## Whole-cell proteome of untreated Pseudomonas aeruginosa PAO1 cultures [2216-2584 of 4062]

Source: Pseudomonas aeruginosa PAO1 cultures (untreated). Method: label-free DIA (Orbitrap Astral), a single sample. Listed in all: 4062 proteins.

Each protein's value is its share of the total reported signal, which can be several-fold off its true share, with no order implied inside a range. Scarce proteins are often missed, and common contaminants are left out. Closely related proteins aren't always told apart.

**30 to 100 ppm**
aac(6')-IId (Aminoglycoside N(6')-acetyltransferase type 1); aguB (N-carbamoylputrescine amidohydrolase); aguR (Transcriptional regulator AguR); algH (UPF0301 protein AlgH); ampD (1,6-anhydro-N-acetylmuramyl-L-alanine amidase AmpD); anmK (Anhydro-N-acetylmuramic acid kinase); antA (Anthranilate dioxygenase large subunit); aotQ (Histidine/lysine/arginine/ornithine transport system permease protein HisQ); aroQ1 (3-dehydroquinate dehydratase 1); atuD (Citronellyl-CoA dehydrogenase involved in catabolism of citronellol); bioD (ATP-dependent dethiobiotin synthetase BioD); brlR (Transcriptional regulator BrlR); carP (Calcium-regulated beta-propeller protein CarP); ccmA (Cytochrome c biogenesis ATP-binding export protein CcmA); cdsA (Phosphatidate cytidylyltransferase); cheB3 (Protein-glutamate methylesterase/protein-glutamine glutaminase 3); clsA (Cardiolipin synthase A); cmaX (Divalent cation transporter CmaX); cobB (Hydrogenobyrinate a,c-diamide synthase); cobC (Threonine-phosphate decarboxylase); cobL (Precorrin-6Y C(5,15)-methyltransferase [decarboxylating]); cobP (Bifunctional adenosylcobalamin biosynthesis protein CobP).
cobQ (Cobyric acid synthase); cpg2 (Carboxypeptidase G2); cysT (Sulfate transport system permease protein CysT); dapE (Succinyl-diaminopimelate desuccinylase); dauR (Transcriptional regulator DauR); dgcB (DgcB, Dimethylglycine catabolism); dsbG (Thiol:disulfide interchange protein DsbG); dtd (D-aminoacyl-tRNA deacylase); earP (Protein-arginine rhamnosyltransferase); eutC (Ethanolamine ammonia-lyase small subunit); fadH1 (2,4-dienoyl-CoA reductase FadH1); fiuA (Metal-pseudopaline receptor CntO); flgI (Flagellar P-ring protein); fliF (Flagellar M-ring protein); fliG (Flagellar motor switch protein FliG); fliI (Flagellum-specific ATP synthase); fliO (Flagellar protein FliO); folA (Dihydrofolate reductase); fpvR (FpvR); fruI (phosphoenolpyruvate--protein phosphotransferase); fruK (Phosphofructokinase); ftsB (Cell division protein FtsB).
gbt (Glycine betaine transmethylase); glcE (Glycolate oxidase subunit GlcE); glgB (1,4-alpha-glucan branching enzyme GlgB); glgP (Alpha-1,4 glucan phosphorylase); glnD (Bifunctional uridylyltransferase/uridylyl-removing enzyme); glpK1 (Glycerol kinase 1); gmhB (D-glycero-beta-D-manno-heptose-1,7-bisphosphate 7-phosphatase); gntR (HTH-type transcriptional regulator GntR); gtrS (Sensor histidine kinase GtrS); hcpA (Major exported protein); hemA (Glutamyl-tRNA reductase); hemD (Uroporphyrinogen-III synthase); hmp (Flavohemoprotein); hmuV (Hemin import ATP-binding protein HmuV); ispA (Geranyltranstransferase); ispD (2-C-methyl-D-erythritol 4-phosphate cytidylyltransferase); ivy (Inhibitor of vertebrate lysozyme); katE (Catalase HPII); lhpI (Cis-3-hydroxy-L-proline dehydratase); lldP (L-lactate permease); mdcD (Malonate decarboxylase beta subunit); metR (HTH-type transcriptional regulator MetR).
miaB (tRNA-2-methylthio-N(6)-dimethylallyladenosine synthase); mltG (Endolytic murein transglycosylase); modA (Tungstate/molybdate/chromate-binding protein ModA); moeA2 (Molybdopterin molybdenumtransferase); moeB (Molybdopterin-synthase adenylyltransferase); motD (MotD); mtlD (Mannitol dehydrogenase); mtlZ (Fructokinase); mucP (Zinc metalloprotease); murB (UDP-N-acetylenolpyruvoylglucosamine reductase); mvfR (Multiple virulence factor regulator MvfR); narX (Sensor protein); Nbe01g06260.1; Nbe03g03690.1; Nbe03g25470.1; Nbe03g31470.1; Nbe03g35140.1; Nbe04g25470.1; Nbe04g25580.1; Nbe06g29710.1; Nbe07g00920.1; Nbe10g06280.1.
Nbe15g00100.1; Nbe16g13990.1; Nbe17g05100.1; Nbe19g16630.1; nhaP2 (K(+)/H(+) antiporter NhaP2); nth (Endonuclease III); PA0007 (Cytochrome c domain-containing protein); PA0045 (Curli production assembly/transport component CsgG); PA0065 (5'-nucleotidase); PA0080 (Type VI secretion system lipoprotein TssJ); PA0116 (HTH hxlR-type domain-containing protein); PA0120 (Probable transcriptional regulator); PA0123 (Probable transcriptional regulator); PA0157 (Probable Resistance-Nodulation-Cell Division (RND) efflux membrane fusion protein); PA0159 (Probable transcriptional regulator); PA0165 (Nucleoside-binding outer membrane protein); PA0225 (Probable transcriptional regulator); PA0226 (3-oxoadipate CoA-transferase); PA0279 (Probable transcriptional regulator); PA0305 (Penicillin acylase family protein); PA0319 (DNA-binding protein); PA0339 (NRDE family protein).
PA0356 (HDOD domain-containing protein); PA0384 (Uncharacterized protein); PA0389 (Methionine biosynthesis protein MetW); PA0419 (Ribosomal RNA small subunit methyltransferase E); PA0431 (Bifunctional (P)ppGpp synthetase/guanosine-3',5'-bis(Diphosphate) 3'-pyrophosphohydrolase); PA0483 (Probable acetyltransferase); PA0496 (Carboxyltransferase domain-containing protein); PA0533 (Probable transcriptional regulator); PA0534 (FAD dependent oxidoreductase domain-containing protein); PA0557 (SnoaL-like domain-containing protein); PA0600 (Oxygen sensor histidine kinase NreB); PA0657 (Uncharacterized AAA domain-containing protein ycf46); PA0658 (Probable short-chain dehydrogenase); PA0664 (Polymer-forming cytoskeletal protein); PA0735 (DUF4824 family protein); PA0736 (DUF2157 domain-containing protein); PA0787 (ATPase AAA-type core domain-containing protein); PA0788 (peptidoglycan glycosyltransferase); PA0859 (DSBA-like thioredoxin domain-containing protein); PA0862 (TenA family transcriptional regulator); PA0876 (Probable transcriptional regulator); PA0879 (Probable acyl-CoA dehydrogenase).
PA0925 (DUF306 domain-containing protein); PA0979 (Transposase); PA0988 (Uncharacterized protein); PA1029 (Antitoxin Xre/MbcA/ParS-like toxin-binding domain-containing protein); PA1036 (Uncharacterized protein); PA1043 (Collagen-like protein); PA1046 (Beta-agarase); PA1051 (Probable transporter); PA1056 (Probable NADH dehydrogenase); PA1110 (Dual-specificity RNA pseudouridine synthase RluF); PA1132 (Uncharacterized protein); PA1142 (Probable transcriptional regulator); PA1157 (Probable two-component response regulator); PA1205 (Putative quercetin 2,3-dioxygenase PA1205); PA1228 (Uncharacterized protein); PA1256 (Amino acid ABC transporter ATP binding protein); PA1263 (HTH cro/C1-type domain-containing protein); PA1296 (Probable 2-hydroxyacid dehydrogenase); PA1335 (Probable two-component response regulator); PA1397 (Probable two-component response regulator); PA1398 (Lipoprotein); PA1417 (Probable decarboxylase).
PA1462 (Probable plasmid partitioning protein); PA1463 (CheW-like domain-containing protein); PA1504 (Probable transcriptional regulator); PA1517 (NodB homology domain-containing protein); PA1526 (Probable transcriptional regulator); PA1547 (Urease accessory protein UreH-like transmembrane domain-containing protein); PA1578 (Uncharacterized protein); PA1607 (HTH hxlR-type domain-containing protein); PA1611 (Sensory/regulatory protein RpfC); PA1646 (Probable chemotaxis transducer); PA1755 (Glutaredoxin); PA1759 (Probable transcriptional regulator); PA1831 (Histidine phosphatase family protein); PA1852 (DUF3509 domain-containing protein); PA1930 (Probable chemotaxis transducer); PA1940 (catalase); PA1965 (Lipoprotein); PA2010 (Probable transcriptional regulator); PA2066 (DUF218 domain-containing protein); PA2067 (Probable hydrolase); PA2146 (Putative virulence-regulating protein PA2146); PA2152 (maltose alpha-D-glucosyltransferase).
PA2163 (4-alpha-glucanotransferase); PA2177 (histidine kinase); PA2196 (Probable transcriptional regulator); PA2222 (DUF3218 domain-containing protein); PA2270 (Probable transcriptional regulator); PA2301 (YbaK/aminoacyl-tRNA synthetase-associated domain-containing protein); PA2318 ((S)-ureidoglycine aminohydrolase cupin domain-containing protein); PA2327 (Probable permease of ABC transporter); PA2338 (Mannitol-binding protein); PA2379 (Probable oxidoreductase); PA2407 (High-affinity zinc uptake system protein ZnuA); PA2448 (Amidohydrolase 3 domain-containing protein); PA2455 (N-acetyltransferase domain-containing protein); PA2469 (Probable transcriptional regulator); PA2480 (histidine kinase); PA2483 (Luciferase-like monooxygenase); PA2542 (Translocation and assembly module TamB C-terminal domain-containing protein); PA2543 (Translocation and assembly module subunit TamA); PA2577 (Probable transcriptional regulator); PA2601 (Probable transcriptional regulator); PA2602 (3-mercaptopropionate dioxygenase); PA2665 (Probable transcriptional regulator).
PA2682 (Dienelactone hydrolase family protein); PA2695 (DUF1615 domain-containing protein); PA2718 (Probable transcriptional regulator); PA2727 (Protein kinase domain-containing protein); PA2729 (Uncharacterized protein); PA2759 (Lipoprotein); PA2821 (Probable glutathione S-transferase); PA2824 (histidine kinase); PA2831 (Peptidase M14 domain-containing protein); PA2846 (Probable transcriptional regulator); PA2872 (CHAD domain-containing protein); PA2877 (Probable transcriptional regulator); PA2894 (Translation initiation factor 2); PA2927 (Alpha/beta hydrolase); PA2949 (Probable lipase); PA2958 (Aminotransferase class V domain-containing protein); PA3015 (F0F1-type ATP synthase subunit beta); PA3046 (DUF469 domain-containing protein); PA3054 (Peptidase M14 domain-containing protein); PA3066 (Isochorismatase-like domain-containing protein); PA3073 (VWFA domain-containing protein); PA3074 (VWFA domain-containing protein).
PA3086 (Rhomboid family intramembrane serine protease); PA3093 (CN hydrolase domain-containing protein); PA3122 (Probable transcriptional regulator); PA3130 (Acyl-CoA thioesterase); PA3185 (Putative glucose-6-phosphate 1-epimerase); PA3206 (histidine kinase); PA3215 (Probable transcriptional regulator); PA3228 (Probable ATP-binding/permease fusion ABC transporter); PA3238 (Uncharacterized protein); PA3239 (VacJ family lipoprotein); PA3240 (Putative quercetin 2,3-dioxygenase PA3240); PA3241 (PNPLA domain-containing protein); PA3285 (Probable sigma-70 factor, ECF subfamily); PA3297 (RNA helicase); PA3310 (Phosphoethanolamine transferase EptA); PA3312 (Probable 3-hydroxyisobutyrate dehydrogenase); PA3317 (Outer membrane lipoprotein); PA3346 (Probable two-component response regulator); PA3398 (Probable transcriptional regulator); PA3446 (NADPH-dependent FMN reductase-like domain-containing protein); PA3463 (UPF0270 protein PA3463); PA3483 (DUF4349 domain-containing protein).
PA3520 (HMA domain-containing protein); PA3623 (Lipoprotein NlpD/LppB homolog); PA3678 (Probable transcriptional regulator); PA3710 (Probable GMC-type oxidoreductase); PA3715 (Multidrug ABC transporter ATPase); PA3734 (PET hydrolase/cutinase-like domain-containing protein); PA3740 (Bacteriophage N4 adsorption protein B); PA3748 (HlyC/CorC family transporter); PA3757 (Probable transcriptional regulator); PA3765 (DUF2239 family protein); PA3793 (DUF5629 domain-containing protein); PA3891 (Quaternary amine transport ATP-binding protein); PA3921 (Probable transcriptional regulator); PA3949 (TIGR03862 family flavoprotein); PA3955 (DUF7847 domain-containing protein); PA3956 (VOC domain-containing protein); PA3957 (Probable short-chain dehydrogenase); PA3995 (Probable transcriptional regulator); PA4012 (Lon N-terminal domain-containing protein); PA4063 (DUF2796 domain-containing protein); PA4135 (Probable transcriptional regulator); PA4157 (Probable transcriptional regulator).
PA4170 (FAD/NAD(P)-binding domain-containing protein); PA4318 (RDD domain-containing protein); PA4321 (DUF4350 domain-containing protein); PA4323 (DUF58 domain-containing protein); PA4345 (Lipid/polyisoprenoid-binding YceI-like domain-containing protein); PA4357 (Transcriptional regulator HTH-type FeoC domain-containing protein); PA4392 (Methylated-DNA-[protein]-cysteine S-methyltransferase DNA binding domain-containing protein); PA4436 (Probable transcriptional regulator); PA4478 (dTTP/UTP pyrophosphatase); PA4486 (Carboxymuconolactone decarboxylase-like domain-containing protein); PA4502 (Probable binding protein component of ABC transporter); PA4580 (NADAR domain-containing protein); PA4582 (Band 7 domain-containing protein); PA4621 (Probable oxidoreductase); PA4697 (DUF4124 domain-containing protein); PA4769 (Pyruvate dehydrogenase complex repressor); PA4772 (D-lactate dehydrogenase (cytochrome)); PA4792 (GP-PDE domain-containing protein); PA4795 (Uncharacterized protein); PA4906 (Probable transcriptional regulator); PA4909 (High-affinity branched-chain amino acid transport ATP-binding protein); PA4979 (Probable acyl-CoA dehydrogenase).
PA4998 (Toluene tolerance protein); PA5007 (Lipopolysaccharide kinase); PA5047 (Peptidase M48 domain-containing protein); PA5082 (Probable binding protein component of ABC transporter); PA5083 (RidA family protein); PA5093 (Probable histidine/phenylalanine ammonia-lyase); PA5122 (DUF4124 domain-containing protein); PA5149 (Oxidoreductase); PA5157 (Probable transcriptional regulator); PA5187 (3-methylmercaptopropionyl-CoA dehydrogenase); PA5188 (Probable 3-hydroxyacyl-CoA dehydrogenase); PA5194 (Phosphatidic acid phosphatase type 2/haloperoxidase domain-containing protein); PA5247 (UPF0178 protein PA5247); PA5250 (TerC family protein); PA5340 (Lipoprotein); PA5400 (Probable electron transfer flavoprotein alpha subunit); PA5423 (DUF3299 domain-containing protein); PA5430 (Uncharacterized protein); PA5440 (Probable peptidase); PA5455 (Glycosyltransferase); PA5456 (Glycosyltransferase); PA5465 (CENP-V/GFA domain-containing protein).
PA5472 (Amino acid abc transporter substrate-binding paat family protein); PA5478 (Nucleoside transporter/FeoB GTPase Gate domain-containing protein); PA5484 (histidine kinase); PA5502 (Lipoprotein); PA5546 (Polyketide synthase-like methyltransferase domain-containing protein); papB (PapB protein); pchB (Isochorismate pyruvate lyase); pchP (Phosphorylcholine phosphatase); pdxJ (Pyridoxine 5'-phosphate synthase); phzC (Phospho-2-dehydro-3-deoxyheptonate aldolase); phzE (anthranilate synthase); phzH (asparagine synthase (glutamine-hydrolyzing)); pigA (Heme oxygenase PigA); pilS (Sensor protein kinase PilS); pitA (L-methionine sulfoximine/L-methionine sulfone acetyltransferase); plpD (Patatin-like protein, PlpD); polB (DNA polymerase); popB (Translocator protein PopB); pqqC (Pyrroloquinoline-quinone synthase); pqqD (PqqA binding protein); pqqH (PqqH); pscQ (Translocation protein in type III secretion).
pslH (PslH); pstA (Phosphate transport system permease protein PstA); pstC (Membrane protein component of ABC phosphate transporter); pth (Peptidyl-tRNA hydrolase); ptpA (protein-tyrosine-phosphatase); pyrC (Dihydroorotase); queA (S-adenosylmethionine:tRNA ribosyltransferase-isomerase); queC (7-cyano-7-deazaguanine synthase); rcpC (RcpC); recB (RecBCD enzyme subunit RecB); recG (ATP-dependent DNA helicase RecG); rlmD (23S rRNA (uracil(1939)-C(5))-methyltransferase RlmD); rlmH (Ribosomal RNA large subunit methyltransferase H); rluA (Dual-specificity RNA pseudouridine synthase RluA); rocA1 (Two-component response regulator RocA1); rrmA (rRNA methyltransferase); rsgA (Small ribosomal subunit biogenesis GTPase RsgA); ruvB (Holliday junction branch migration complex subunit RuvB); sbcC (Nuclease SbcCD subunit C); speE2 (Polyamine aminopropyltransferase 2); tadA (TadA ATPase); tadZ (TadZ).
tag (DNA-3-methyladenine glycosylase I); thiC (Phosphomethylpyrimidine synthase); thiI (tRNA sulfurtransferase); thrB (Homoserine kinase); traA (TraA); tsi2 (Immune protein Tsi2); tusA (Sulfur carrier protein TusA); tusC (Protein TusC homolog); ubiA (4-hydroxybenzoate octaprenyltransferase); ubiX (Flavin prenyltransferase UbiX); ureC (Urease subunit alpha); waaP (Lipopolysaccharide core heptose(I) kinase WaaP); wbpX (Glycosyltransferase WbpX); xcpS (Type II secretion system protein F); xdhB (Xanthine dehydrogenase); xenB (Xenobiotic reductase); ybeY (Endoribonuclease YbeY).